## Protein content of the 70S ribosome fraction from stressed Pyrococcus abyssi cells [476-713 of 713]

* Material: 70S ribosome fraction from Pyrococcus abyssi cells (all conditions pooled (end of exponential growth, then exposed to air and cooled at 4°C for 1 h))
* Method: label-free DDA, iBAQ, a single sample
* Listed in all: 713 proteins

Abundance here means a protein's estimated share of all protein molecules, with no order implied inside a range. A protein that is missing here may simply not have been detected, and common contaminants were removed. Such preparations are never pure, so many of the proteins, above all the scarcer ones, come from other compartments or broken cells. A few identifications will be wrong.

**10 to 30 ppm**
* Adenylate kinase (adkA) [Q9V1V9]
* 3-deoxy-7-phosphoheptulonate synthase (aroG) [Q9V1I0]
* Putative asparagine synthetase [glutamine-hydrolyzing] (asnB) [Q9UZL3]
* Aspartate aminotransferase (aspB-like1) [Q9UZI4]
* Tubulin-like protein CetZ (cetZ) [Q9V0H5]
* Cyclic 2,3-diphosphoglycerate synthetase (cpgS) [Q9V2C5]
* D-aminoacyl-tRNA deacylase (dtdA) [Q9V2R8]
* Enolase (eno) [Q9UXZ0]
* Formate dehydrogenase alpha subunit (fdhA-like) [Q9V0J3]
* Glutamyl-tRNA(Gln) amidotransferase subunit D (gatD) [Q9V0T9]
* Glycerol kinase (glpK) [Q9V207]
* Hydrogenase maturation factor HypA (hypA) [Q9V148]
* Hydrogenase expression/formation protein (hypD) [Q9UZB3]
* fructose-bisphosphatase (imp1) [Q9V1Z6]
* Leucine--tRNA ligase (leuS) [Q9V0B9]
* 5-methyltetrahydropteroyltriglutamate--homocysteine methyltransferase (metE-like2) [G8ZI72]
* Aminotransferase, class-V (nifs-like) [Q9UYT2]
* Bifunctional NAD(P)H-hydrate repair enzyme (nnrE) [G8ZKS3]
* Endonuclease III (nth) [Q9V0W6]
* Methylated-DNA--protein-cysteine methyltransferase (ogt) [Q9V1N7]
* RNA-binding protein (PAB0051) [G8ZFS5]
* RNA 2,3-cyclic phosphodiesterase (PAB0062) [Q9V2H2]
* DNA helicase related protein (PAB0067) [G8ZFU4]
* Beta-ribofuranosylaminobenzene 5-phosphate synthase (PAB0141) [Q9V267]
* Hydrolase, carbon-nitrogen family (PAB0277) [G8ZGB3]
* Uncharacterized protein (PAB0482.1n) [G8ZJG8]
* Predicted ATPase (PAB0563) [Q9V0F1]
* Peptidase (PAB0581) [Q9V0C1]
* AAA+ ATPase domain-containing protein (PAB0633) [G8ZIB1]
* 2-(3-amino-3-carboxypropyl)histidine synthase (PAB0746) [G8ZJT4]
* Putative ATPase RIL (PAB0824) [G8ZKP4]
* Phosphate transport regulator, putative (PAB0929) [Q9UYV5]
* YjbQ family protein (PAB0941) [Q9UYT8]
* DUF531 domain-containing protein (PAB0965) [Q9UYQ5]
* Transcriptional regulator (PAB0976) [Q9UYP3]
* Uncharacterized protein (PAB0993) [Q9UYK9]
* CRISPR associated protein Cas6 C-terminal domain-containing protein (PAB1064) [Q9UY91]
* tRNA carboxymethyluridine synthase (PAB1215) [Q9UXY5]
* Metal dependent hydrolase (PAB1219) [Q9UXY8]
* Glyceraldehyde 3-phosphate phosphatase (PAB1224) [Q9UXZ7]
* Metallophosphoesterase, calcineurin superfamily (PAB1249) [Q9UY46]
* Formate dehydrogenase iron-sulfur subunit related protein (PAB1390) [Q9UYN0]
* RNA binding protein, containing PUA domain (PAB1506) [Q9UZ36]
* Acetyltransferase (PAB1583) [Q9UZF2]
* Uncharacterized protein (PAB1640) [Q9UZQ0]
* Uncharacterized protein (PAB1650) [Q9UZR0]
* Uncharacterized protein (PAB1663) [Q9UZT0]
* Heme biosynthesis protein related (PAB1702) [G8ZIG9]
* Metallophosphoesterase (PAB1723) [Q9V020]
* Pyruvate formate-lyase activating enzyme related protein (PAB1859) [Q9V0N1]
* ABC transporter ATP-binding protein (PAB1929) [Q9V0X7]
* Antibiotic/peptide maturation related protein (PAB1956) [Q9V130]
* dCMP deaminase, putative (PAB1975) [Q9V156]
* Transcriptional regulator (PAB2181) [Q9V217]
* Restriction endonuclease type IV Mrr domain-containing protein (PAB2186) [Q9V222]
* Molybdopterin-guanine dinucleotide biosynthesis protein b related (PAB2288) [Q9V2I8]
* Uncharacterized protein (PAB2293) [Q9V2K0]
* Dipeptidase (PAB2388) [Q9V041]
* DUF530 domain-containing protein (PAB2412) [Q9V133]
* ADP-specific phosphofructokinase (pfkC) [Q9V1A6]
* DNA primase large subunit PriL (priL) [Q9V291]
* Proline--tRNA ligase (proS) [Q9V022]
* Adenylosuccinate lyase (purB) [Q9UZ99]
* Phosphoribosylamine--glycine ligase (purD) [Q9UY71]
* Phosphoribosylformylglycinamidine synthase subunit PurL (purL) [Q9UXW6]
* Uncharacterized HTH-type transcriptional regulator PYRAB04820 (PYRAB04820) [Q9V1E5]
* Phosphoglycolate phosphatase (PYRAB07350) [Q9V0Q4]
* UPF0282 protein PYRAB09800 (PYRAB09800) [Q9V018]
* GTP cyclohydrolase 1 type 2 homolog (PYRAB14240) [Q9UYT3]
* Protein PYRAB15930 (PYRAB15930) [Q9UYB5]
* Dihydroorotase (pyrC) [Q9UXV6]
* CTP synthase (pyrG) [Q9V1S2]
* Probable dihydroorotate dehydrogenase B (NAD(+)), electron transfer subunit (pyrK) [Q9UXV5]
* 7-cyano-7-deazaguanine synthase (queC) [Q9V2I3]
* Single-stranded-DNA-specific exonuclease RecJ (recJ-like) [G8ZFP8]
* Small ribosomal subunit protein eS4 (rps4e) [Q9V1U8]
* Phosphoglycerate dehydrogenase (SerA), Nter (serA-like) [Q9V0M8]
* Sarcosine oxidase, subunit alpha (soxA) [Q9V1W4]
* Agmatinase (speB) [Q9V2I5]
* DNA topoisomerase 1 (topA) [Q9UYS8]
* Tryptophan synthase beta chain 1 (trpB1) [Q9V1G8]
* Flavin prenyltransferase UbiX (ubiX) [Q9V030]
* Valine--tRNA ligase (valS) [Q9UY55]

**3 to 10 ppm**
* Adenosylhomocysteinase (ahcY) [Q9UYK5]
* Isopentenyl phosphate kinase (argB-like) [Q9V186]
* Ornithine carbamoyltransferase (argF) [O93656]
* Arginine--tRNA ligase (argS) [Q9V0V2]
* Flavoprotein monooxygenase, putative (bchP-like) [Q9UY96]
* Biotin synthase (bioB-like) [Q9V260]
* DNA helicase (cdc21) [Q9UYR7]
* Cysteine--tRNA ligase (cysS) [Q9UYV2]
* Signal recognition particle receptor FtsY (dpa) [Q9V1C5]
* Diphthine synthase (dphB) [Q9UZ31]
* ABC-type periplasmic dipeptide transport protein (dppA) [Q9V0P3]
* tRNA-splicing endonuclease (endA) [Q9UY33]
* Fructose-bisphosphate aldolase class 1 (fba) [Q9V2I6]
* Flap endonuclease 1 (fen) [Q9V0P9]
* Isopentenyl-diphosphate delta-isomerase (fni) [Q9UZS9]
* GMP synthase [glutamine-hydrolyzing] subunit B (guaAB) [Q9V0I7]
* Hydrogenase expression/formation related protein (hypE-like) [G8ZJ52]
* Carbamoyltransferase (hypF) [Q9UZB4]
* Putative [LysW]-lysine/[LysW]-ornithine hydrolase (lysK) [Q9V1I3]
* Molybdenum cofactor biosynthesis protein (moeA-1) [Q9UYT6]
* Quinolinate synthase (nadA) [Q9V2R2]
* nicotinate phosphoribosyltransferase (nadC-like) [Q9UXY3]
* NAD kinase (nadK) [Q9V081]
* Endonuclease NucS (nucS) [Q9V2E8]
* NADH dehydrogenase subunit B (nuoB) [G8ZGR1]
* NADH dehydrogenase subunit D (nuoD) [G8ZGR3]
* Queuine tRNA-ribosyltransferase (PAB0082) [Q9V2E2]
* AsnC family transcriptional regulator (PAB0125) [Q9V289]
* 3-phosphoadenosine 5-phosphosulfate sulfotransferase (PAPS reductase), containing one PUA domain and 2 4Fe-4S binding domains (PAB0168) [Q9V229]
* Protein involved in ribosomal biogenesis (PAB0176) [Q9V219]
* Biotin synthase (PAB0282) [Q9V1J8]
* Iron (III) ABC transporter, periplasmic-binding protein, putative (PAB0349) [Q9V1B7]
* Nucleolar protein (PAB0523) [Q9V0L5]
* Phosphoesterase, putative (PAB0562) [Q9V0F2]
* Fe-S oxidoreductase, putative (PAB0577) [Q9V0C9]
* ATPase involved in chromosome partitioning containing an inserted ferredoxin domain, minD/MRP superfamily (PAB0578) [Q9V0C8]
* ATPase, ParA type/MinD superfamily, containing an inserted ferredoxin domain (PAB0579) [Q9V0C7]
* Methyltransferase (PAB0687) [Q9UZW6]
* Predicted ATPases of PP-loop superfamily (PAB0759) [Q9UZK2]
* Predicted dioxygenase (PAB0865) [Q9UZ47]
* Uncharacterized protein (PAB1011) [Q9UYH6]
* non-specific serine/threonine protein kinase (PAB1013) [Q9UYH3]
* Restriction endonuclease (PAB1036) [Q9UYD9]
* Phosphomevalonate dehydratase large subunit (PAB1061) [Q9UY94]
* AppF-1 dipeptide transport system ATP-binding protein dppF or oligopeptide transport system ATP-binding protein appF or oppF (PAB1197) [Q9UXW1]
* D-glutamate cyclase-like C-terminal domain-containing protein (PAB1225) [Q9UXZ8]
* Uncharacterized protein (PAB1260) [Q9UY60]
* Uncharacterized protein (PAB1262) [Q9UY61]
* Methanol dehydrogenase regulatory protein (MoxR-2) (PAB1296) [Q9UYA6]
* Uncharacterized protein (PAB1338) [Q9UYG0]
* Uncharacterized protein (PAB1363) [Q9UYJ3]
* Uncharacterized protein (PAB1421) [Q9UYR2]
* Alanyl-tRNA synthetase (PAB1440) [Q9UYU4]
* Gins51 C-terminal domain-containing protein (PAB1466) [Q9UYX9]
* CopG family transcriptional regulator (PAB1595.1n) [G8ZKF2]
* Phosphoesterase, recJ-like (PAB1596) [Q9UZH7]
* Uncharacterized protein (PAB1634) [Q9UZN8]
* Rubrerythrin-related protein, fused to C-terminal DUF835 domain (PAB1671) [Q9UZU3]
* Uncharacterized protein (PAB1685) [Q9UZW9]
* Serine--glyoxylate aminotransferase (PAB1801) [Q9V0F0]
* Uncharacterized protein (PAB1865) [Q9V0N7]
* Nickel import system ATP-binding protein NikD (PAB1874) [G8ZGU4]
* 4-aminobutyrate aminotransferase (PAB1921) [Q9V0W8]
* Uncharacterized protein (PAB1942) [Q9V0Z5]
* Damage-control phosphatase ARMT1-like metal-binding domain-containing protein (PAB1965) [Q9V143]
* Alkylphosphonate uptake/carbon-phosphorus lyase, membrane bound subunit, phnP homolog (PAB1991) [Q9V171]
* Aspartate racemase (PAB2073) [Q9V1L2]
* Methylase (PAB2119) [Q9V1T4]
* ATPase domain-containing protein (PAB2152) [G8ZHS9]
* KaiC-like domain-containing protein (PAB2167) [Q9V1Z4]
* Glycogen synthase (PAB2292) [Q9V2J8]
* ATP-dependent RNA helicase, putative (PAB2313) [Q9V2M1]
* DNA (cytosine-5-)-methyltransferase (PAB2317) [Q9V2M5]
* Aminopeptidase (PAB2375) [Q9UYH8]
* Phosphodiesterase (Nucleotide pyrophosphorylase) (PAB2429) [Q9UZM7]
* X-pro aminopeptidase (pepQ-3) [Q9V0B6]
* 2-phosphoglycerate kinase (pgk2) [Q9V2C6]
* DNA polymerase II small subunit (polB) [Q9V2F3]
* DNA polymerase II large subunit (polC) [Q9V2F4]
* DNA polymerase 1 (polI) [P0CL77]
* Peptide chain release factor subunit 1 (prf1) [Q9V151]
* tRNA pseudouridine synthase Pus10 (pus10) [Q9V0E5]
* Putative 1-aminocyclopropane-1-carboxylate deaminase (PYRAB00630) [Q9V2L2]
* Polyribonucleotide 5'-hydroxyl-kinase PYRAB01840 (PYRAB01840) [Q9V290]
* Ribose 1,5-bisphosphate isomerase (PYRAB01930) [Q9V281]
* Uncharacterized ATP-binding protein PYRAB09480 (PYRAB09480) [Q9V050]
* GPN-loop GTPase PAB0955 (PYRAB14380) [Q9UYR9]
* Uncharacterized protein PYRAB15120 (PYRAB15120) [Q9UYJ5]
* Uridylate kinase (pyrH) [Q9V0P2]
* Probable ribosomal RNA small subunit methyltransferase A (rsmA) [Q9V1P8]
* Fructokinase (scrk) [G8ZJG7]
* Chromosome partition protein Smc (smc) [Q9V1R8]
* Threonylcarbamoyl-AMP synthase (sua5) [Q9UYB2]
* tRNA(Phe) 7-((3-amino-3-carboxypropyl)-4-demethylwyosine(37)-N(4))-methyltransferase 1 (taw3-1) [Q9V074]
* Phosphomethylpyrimidine synthase (thiC) [Q9V0X8]
* Phosphomethylpyrimidine kinase (thiD) [Q9UZQ6]
* ThiI thiamin biosynthesis protein thiI (thii) [Q9V1S6]
* ThiI-like thiamin biosynthesis protein (thiI-like) [Q9V0F6]
* Homoserine kinase (thrB) [Q9UZV7]
* Threonine synthase (thrC-like) [Q9V190]
* tRNA(Met) cytidine acetyltransferase TmcA (tmcA) [Q9UZ78]
* Triosephosphate isomerase (tpiA) [Q9UXX2]
* tRNA (guanine(26)-N(2))-dimethyltransferase (trm1) [Q9V1P3]
* Tryptophan synthase alpha chain (trpA) [Q9V1G9]
* Tryptophan synthase beta chain 2 (trpB2) [Q9V150]
* Udp-n-acetylglucosamine 2-epimerase (wlbD) [Q9V179]

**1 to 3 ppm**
* N(4)-bis(aminopropyl)spermidine synthase (bpsA) [Q9UZ33]
* CCA-adding enzyme (cca) [Q9V2H1]
* NAD-dependent protein deacylase (cobB) [Q9UZE7]
* Uncharacterized DapA-like lyase PYRAB12600 (dapAL) [Q9UZ94]
* Coenzyme A biosynthesis bifunctional protein CoaBC (dfp) [Q9V0S3]
* Glycerol-1-phosphate dehydrogenase [NAD(P)+] (egsA) [Q9V0V0]
* Probable glycine dehydrogenase (decarboxylating) subunit 1 (gcvPA) [Q9UXT0]
* Probable glycine dehydrogenase (decarboxylating) subunit 2 (gcvPB) [Q9UXT1]
* Glycine--tRNA ligase (glyS) [Q9V176]
* Dihydroxy-acid dehydratase (ilvD) [Q9UZ03]
* Putative [LysW]-aminoadipate semialdehyde/glutamate semialdehyde transaminase (lysJ) [Q9V1I4]
* Anaphase-promoting complex subunit 5 domain-containing protein (PAB0017) [G8ZFK5]
* KaiC-like domain-containing protein (PAB0079) [G8ZFW3]
* Uncharacterized protein (PAB0140) [Q9V269]
* Butyrate kinase (PAB0142) [Q9V266]
* ATPase AAA-type core domain-containing protein (PAB0539) [Q9V0J5]
* prolyl oligopeptidase (PAB0762) [Q9UZJ9]
* Proliferating-cell nucleolar antigen P120, putative (PAB0830) [Q9UZ98]
* Predicted ATPase of the PP-loop superfamily (PAB1152) [Q9UXV3]
* Methyl-accepting chemotaxis protein (PAB1189) [Q9UXV1]
* Solute-binding protein family 5 domain-containing protein (PAB1193) [Q9UXV7]
* DppD-1 dipeptide transport system ATP-binding protein dppD or dppF or oligopeptide transport system ATP-binding protein oppD or oppF (PAB1196) [Q9UXW0]
* Dolichyl-phosphate mannoosyltransferase related protein (PAB1210) [Q9UXX5]
* GalE-2 UDP-glucose 4-epimerase (PAB1299) [Q9UYA9]
* 6-pyruvoyl-tetrahydropterin synthase (PAB1445) [Q9UYV0]
* DNA helicase, putative (PAB1561) [G8ZKN0]
* Carbamoyl transferase related protein (PAB1612) [Q9UZK5]
* Beta-ribofuranosylaminobenzene 5-phosphate synthase (PAB1694) [Q9UZX9]
* DEAD/DEAH box RNA helicase (PAB1722) [Q9V019]
* Ferredoxin--NADP(+) reductase subunit alpha (PAB1737) [Q9V047]
* Squalene-hopene cyclase, putative (PAB1819) [Q9V0H4]
* Threonine synthase (PAB1869) [Q9V0P1]
* TldD-like modulator of DNA gyrase, tldD protein homolog (PAB1955) [Q9V129]
* Uncharacterized protein (PAB2065) [Q9V1K3]
* Transposase, IS605 OrfB family (PAB2077) [Q9V1M1]
* Pantoate kinase (PAB2407) [Q9V1P4]
* Uncharacterized ATP-binding protein PYRAB12000 (PYRAB12000) [Q9UZE8]
* Nitrilase (PYRAB13990) [Q9UYV8]
* dTDP-glucose 4,6-dehydratase (rfbB) [Q9UZH2]
* RNA 3'-terminal phosphate cyclase (rtcA) [Q9V0Z6]
* Polyamine aminopropyltransferase (speE) [Q9V277]
* Thiamine thiazole synthase (thi4) [Q9V0J8]
* Probable thymidylate kinase (tmk) [Q9V1E9]

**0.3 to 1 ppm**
* ATP-dependent DNA helicase Hel308 (hel308) [Q9V0A9]
* 3-isopropylmalate dehydratase (PAB0569) [Q9V0E2]
* DEAH ATP-dependent helicase (PAB0591) [Q9V0B0]
* TRP-repeat-containing protein (PAB1137) [G8ZK98]
* Archaeal ATPase (PAB1359) [Q9UYI9]
* DUF354 domain-containing protein (PAB2000) [Q9V181]